# TIMM44, translocase of inner mitochondrial membrane 44 homolog (yeast), Equus caballus

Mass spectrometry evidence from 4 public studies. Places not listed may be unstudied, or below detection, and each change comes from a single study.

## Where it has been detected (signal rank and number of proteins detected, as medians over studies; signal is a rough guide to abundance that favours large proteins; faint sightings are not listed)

left ventricle — rank 580 of 4500 (1 study)
right ventricle — rank 650 of 4600 (1 study)
right atrium — rank 810 of 4800 (1 study)
left atrium — rank 900 of 3500 (2 studies, 680 to 1100)
myofibroblasts — rank 1400 of 3200 (1 study)
common digital extensor tendon — rank 2200 of 3800 (1 study)
superficial digital flexor tendon — rank 2500 of 4600 (1 study)
deep digital flexor tendon — rank 2600 of 3900 (1 study)